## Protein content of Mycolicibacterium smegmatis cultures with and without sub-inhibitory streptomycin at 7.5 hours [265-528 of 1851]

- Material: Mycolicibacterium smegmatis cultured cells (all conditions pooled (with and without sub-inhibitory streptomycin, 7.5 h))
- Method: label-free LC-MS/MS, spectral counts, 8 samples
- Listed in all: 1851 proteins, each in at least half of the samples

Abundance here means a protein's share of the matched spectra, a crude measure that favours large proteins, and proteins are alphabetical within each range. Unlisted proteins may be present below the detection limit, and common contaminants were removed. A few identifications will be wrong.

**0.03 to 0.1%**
Gene name	Protein name
7-dimethyl-8-ribityllumazine	
add	adenosine deaminase
alaS	Alanine--tRNA ligase
argH	Argininosuccinate lyase
argS	Arginine--tRNA ligase
aroA	3-phosphoshikimate 1-carboxyvinyltransferase
aroC	Chorismate synthase
atpC	ATP synthase epsilon chain
atpG	ATP synthase gamma chain
bfr	bacterioferritin
bfrB	Ferritin BfrB
carB	carbamoyl-phosphate synthase, large subunit
carD	RNA polymerase-binding transcription factor CarD
cmk	cytidylate kinase
dapA	dihydrodipicolinate synthase
dapE	Succinyl-diaminopimelate desuccinylase
dnaJ	chaperone protein DnaJ
ehuB	ectoine/hydroxyectoine ABC transporter solute-binding protein
esxA	ESAT-6-like protein EsxA
ffh	signal recognition particle protein
fgd	F420-dependent glucose-6-phosphate dehydrogenase
gcvT	glycine cleavage system T protein
glf	UDP-galactopyranose mutase
glgB	1,4-alpha-glucan branching enzyme GlgB
glpK	glycerol kinase
gltX	Glutamate--tRNA ligase
gyrA	DNA gyrase subunit A
hemE	Uroporphyrinogen decarboxylase
hisG	ATP phosphoribosyltransferase
hisS	histidyl-tRNA synthetase
ilvB	acetolactate synthase, large subunit, biosynthetic type
ilvE	Branched-chain-amino-acid aminotransferase
infC	translation initiation factor IF-3
ispD	2-C-methyl-D-erythritol 4-phosphate cytidylyltransferase
ispG	4-hydroxy-3-methylbut-2-en-1-yl diphosphate synthase
leuA	2-isopropylmalate synthase
leuD	3-isopropylmalate dehydratase, small subunit
lexA	LexA repressor
ligA	DNA ligase A
mabA	3-oxoacyl-[acyl-carrier-protein] reductase MabA
mak	Maltokinase
manA	mannose-6-phosphate isomerase, class I
mazG	Nucleoside triphosphate pyrophosphohydrolase
metH	methionine synthase
mftD	Pre-mycofactocin synthase
mmpL3	Trehalose monomycolate exporter MmpL3
mpa	Proteasome-associated ATPase
MSMEG_0067	CobQ/CobB/MinD/ParA nucleotide binding domain-containing protein
MSMEG_0071	ESX-1 secretion-associated protein EspK
MSMEG_0076	antigen MTB48
MSMEG_0108	acyl-CoA dehydrogenase
MSMEG_0127	Oxidoreductase, zinc-binding dehydrogenase family protein
MSMEG_0131	AMP-binding enzyme, putative
MSMEG_0194	serine esterase, cutinase family protein
MSMEG_0239	O-acetylhomoserine/O-acetylserine sulfhydrylase
MSMEG_0365	DUF1023 domain-containing protein
MSMEG_0386	NAD dependent epimerase/dehydratase family protein
MSMEG_0400	peptide synthetase
MSMEG_0422	Transferase
MSMEG_0451	Oxidoreductase, FAD-linked
MSMEG_0531	putative acyl-CoA dehydrogenase
MSMEG_0536	intracellular protease, PfpI family protein
MSMEG_0614/MSMEG_1479/MSMEG_1481	Putative S-adenosyl-L-methionine-dependent methyltransferase MSMEG_0614/MSMEI_0598
MSMEG_0690	iron-sulfur cluster-binding protein
MSMEG_0692	Molecular chaperone
MSMEG_0703	Mycothiol-dependent maleylpyruvate isomerase metal-binding domain-containing protein
MSMEG_0768	Rhodanese domain-containing protein
MSMEG_0859	transcriptional regulator, TetR family protein
MSMEG_0877	dihydrodipicolinate synthase
MSMEG_0899	prolyl oligopeptidase family protein
MSMEG_0913	methoxy mycolic acid synthase 1
MSMEG_0940	Transmembrane protein
MSMEG_1028	Geranylgeranyl reductase
MSMEG_1033	Ribonucleoside-diphosphate reductase subunit beta
MSMEG_1039	Periplasmic binding protein
MSMEG_1046	ABC-type molybdenum transport system, ATPase component
MSMEG_1051	Immunogenic protein MPB64/MPT64
MSMEG_1165	Nucleotide-binding protein MSMEG_1165
MSMEG_1345	transcription antitermination protein NusG
MSMEG_1482	Putative S-adenosyl-L-methionine-dependent methyltransferase MSMEG_1482/MSMEI_1446
MSMEG_1517	spfh domain/band 7 family protein, putative
MSMEG_1529	serine esterase, cutinase family protein
MSMEG_1548	propanediol utilization: dehydratase, medium subunit
MSMEG_1610	glutamine-hydrolyzing GMP synthase
MSMEG_1680	Fimbrial assembly protein FimA
MSMEG_1681	endoribonuclease L-PSP superfamily protein
MSMEG_1804	RNA polymerase sigma-F factor
MSMEG_1930	DEAD/DEAH box helicase
MSMEG_1934	ATP-binding protein
MSMEG_1947	Glutaredoxin domain-containing protein
MSMEG_2027	Nitroreductase
MSMEG_2079	alcohol dehydrogenase
MSMEG_2080	putative acyl-CoA dehydrogenase
MSMEG_2081	putative acyl-CoA dehydrogenase
MSMEG_2111	Secreted chorismate mutase
MSMEG_2136	
MSMEG_2410	putative serine-threonine protein kinase
MSMEG_2415	hemerythrin HHE cation binding region
MSMEG_2416	Cell division initiation protein
MSMEG_2421	OsmC-like protein
MSMEG_2426	nitrogen regulatory protein P-II
MSMEG_2528	glycerate kinase
MSMEG_2593	gnat-family protein acetyltransferase
MSMEG_2611	pyridine nucleotide-disulphide oxidoreductase family protein
MSMEG_2641	enoyl-CoA hydratase
MSMEG_2669	Hydrolase
MSMEG_2746	Conserved hypothetical alanine and leucine rich protein
MSMEG_2763	dUTPase
MSMEG_2940	Probable transcriptional regulatory protein MSMEG_2940/MSMEI_2866
MSMEG_2941	NAD dependent epimerase/dehydratase family protein
MSMEG_2974	peptidyl-prolyl cis-trans isomerase, cyclophilin-type
MSMEG_3004	Deazaflavin-dependent nitroreductase family protein
MSMEG_3044	dihydroorotase
MSMEG_3059	Esterase
MSMEG_3072	riboflavin biosynthesis protein ribAB
MSMEG_3095	D-ribose-binding periplasmic protein
MSMEG_3127	conserved protein, DUF59
MSMEG_3147	
MSMEG_3246	response regulator
MSMEG_3255	DoxX subfamily protein, putative
MSMEG_3489	SGNH hydrolase-type esterase domain-containing protein
MSMEG_3540	Uncharacterized protein
MSMEG_3605	sorbitol dehydrogenase
MSMEG_3620	Luciferase-like domain-containing protein
MSMEG_3636	ferric iron-binding periplasmic protein of ABC transporter
MSMEG_3674	PASTA domain-containing protein
MSMEG_3733	Glutathione peroxidase
MSMEG_3753	Hydrolase
MSMEG_3795	Recombinase RecA
MSMEG_3810	Hydrolase
MSMEG_3864	
MSMEG_4193	phosphoglycerate mutase family protein
MSMEG_4254	AMP-binding enzyme
MSMEG_4281	cytosol aminopeptidase
MSMEG_4295	Hydrolase, alpha/beta fold family protein
MSMEG_4301	acyl-CoA synthase
MSMEG_4321	DUF3052 domain-containing protein
MSMEG_4463	CalR5 protein
MSMEG_4464	modulator of DNA gyrase
MSMEG_4474	acyl-CoA oxidase
MSMEG_4476	Uncharacterized protein
MSMEG_4497	PhoH family protein
MSMEG_4527	ferredoxin sulfite reductase
MSMEG_4553	GAF domain, putative
MSMEG_4646	pyruvate synthase
MSMEG_4684	ribose 5-phosphate isomerase
MSMEG_4753	thioredoxin-dependent peroxiredoxin
MSMEG_4833	putative acyl-CoA dehydrogenase
MSMEG_4906	ThiS family protein
MSMEG_4907	Mov34/MPN/PAD-1 family protein
MSMEG_4915	alpha-glucan phosphorylase family protein
MSMEG_4917	tetratricopeptide repeat domain protein
MSMEG_4957	homoserine dehydrogenase
MSMEG_4971	oxidoreductase
MSMEG_4985	carbonic anhydrase
MSMEG_5037	Oxidoreductase, FAD-binding
MSMEG_5070	Trypsin
MSMEG_5086	very-long-chain acyl-CoA synthetase
MSMEG_5089	Uncharacterized protein
MSMEG_5114	acyl-CoA synthase
MSMEG_5121	Aminotransferase
MSMEG_5154	DUF1059 domain-containing protein
MSMEG_5184	alpha-methylacyl-CoA racemase, putative
MSMEG_5191	siderophore binding protein
MSMEG_5196	fasciclin domain protein
MSMEG_5197	long-chain specific acyl-CoA dehydrogenase
MSMEG_5198	carnitinyl-CoA dehydratase
MSMEG_5225	Lipid droplet-associated protein
MSMEG_5248	acyl-[ACP] desaturase
MSMEG_5250	CalR9 protein
MSMEG_5258	steroid delta-isomerase
MSMEG_5265	putative cystathionine gamma-synthase
MSMEG_5276	enoyl-CoA hydratase
MSMEG_5343	PAS domain S-box/diguanylate cyclase (GGDEF) domain-containing protein
MSMEG_5431	ribosomal protein L25, Ctc-form
MSMEG_5479	type I antifreeze protein
MSMEG_5512	magnesium chelatase
MSMEG_5684	phosphoserine aminotransferase, putative
MSMEG_5722	Uncharacterized protein
MSMEG_5734	alpha-methylacyl-CoA racemase
MSMEG_5773	fatty acid desaturase
MSMEG_5795	4-amino-4-deoxychorismate lyase
MSMEG_5830	29 kda antigen Cfp29
MSMEG_5839	protease 2
MSMEG_5866	alcohol dehydrogenase B
MSMEG_5940	2-keto-4-pentenoate hydratase
MSMEG_6008	acetyl-CoA acetyltransferase
MSMEG_6192	DUF4177 domain-containing protein
MSMEG_6212	hemerythrin HHE cation binding domain subfamily protein, putative
MSMEG_6235	thiopurine S-methyltransferase (tpmt) superfamily protein
MSMEG_6241	ATPase associated with various cellular activities, AAA-5
MSMEG_6280	Nucleoid-associated protein MSMEG_6280
MSMEG_6282	KanY protein
MSMEG_6286	Putative aminotransferase MSMEG_6286/MSMEI_6121
MSMEG_6354	serine esterase, cutinase family protein
MSMEG_6363	cysteine desulfurase family protein
MSMEG_6410	Putative Rieske 2Fe-2S iron-sulfur protein MSMEG_6410/MSMEI_6242
MSMEG_6412	Uncharacterized protein
MSMEG_6425	rhodanese-like domain protein
MSMEG_6565	N-acetyltransferase domain-containing protein
MSMEG_6579	Haemophore haem-binding domain-containing protein
MSMEG_6616	S-(hydroxymethyl)glutathione dehydrogenase
MSMEG_6636	[Mn] superoxide dismutase
MSMEG_6746	Oxidoreductase, aldo/keto reductase family protein
MSMEG_6752	endoglucanase A
MSMEG_6783	integral membrane protein
MSMEG_6804	sugar ABC transporter substrate-binding protein
MSMEG_6938	ParB-like partition proteins
mspB/mspA/mspC/…	Porin MspB
msrB	methionine-R-sulfoxide reductase
nadA	quinolinate synthetase complex, A subunit
opcA	OpcA protein
pheS	phenylalanyl-tRNA synthetase, alpha subunit
ppa	inorganic pyrophosphatase
prcB	Proteasome subunit beta
prfA	peptide chain release factor 1
proA	Gamma-glutamyl phosphate reductase
ptsI	phosphoenolpyruvate-protein phosphotransferase
pup	Prokaryotic ubiquitin-like protein Pup
purB	adenylosuccinate lyase
purD	phosphoribosylamine--glycine ligase
purK	phosphoribosylaminoimidazole carboxylase, ATPase subunit
purL	phosphoribosylformylglycinamidine synthase II
rbpA	RNA polymerase-binding protein RbpA
recA	Protein RecA
rimP	Ribosome maturation factor RimP
rmlD	dTDP-4-dehydrorhamnose reductase
rne	Ribonuclease E
rnj	Ribonuclease J
rpe	ribulose-phosphate 3-epimerase
rplC	Large ribosomal subunit protein uL3
rplK	Large ribosomal subunit protein uL11
rplM	Large ribosomal subunit protein uL13
rplR	ribosomal protein L18
rplS	Large ribosomal subunit protein bL19
rplV	Large ribosomal subunit protein uL22
rplX	Large ribosomal subunit protein uL24
rpmA	Large ribosomal subunit protein bL27
rpoZ	DNA-directed RNA polymerase subunit omega
rpsD	Small ribosomal subunit protein uS4
rpsF	Small ribosomal subunit protein bS6
rpsH	Small ribosomal subunit protein uS8
rpsM	Small ribosomal subunit protein uS13
rpsO	Small ribosomal subunit protein uS15
rpsQ	Small ribosomal subunit protein uS17
serA	D-3-phosphoglycerate dehydrogenase
sigH	ECF RNA polymerase sigma factor SigH
sodC	copper/zinc superoxide dismutase
sufB	FeS assembly protein SufB
sufC	FeS assembly ATPase SufC
sufD	FeS assembly protein SufD
thiC	thiamine biosynthesis protein ThiC
thiD	phosphomethylpyrimidine kinase
thiE	Thiamine-phosphate synthase
thiG	Thiazole synthase
thrS	Threonine--tRNA ligase
tpiA	triosephosphate isomerase
trpE	Anthranilate synthase component 1
trpS	tryptophanyl-tRNA synthetase
typA	GTP-binding protein TypA/BipA
upp	uracil phosphoribosyltransferase
ureC	Urease subunit alpha
zwf	Glucose-6-phosphate 1-dehydrogenase
zwf	glucose-6-phosphate 1-dehydrogenase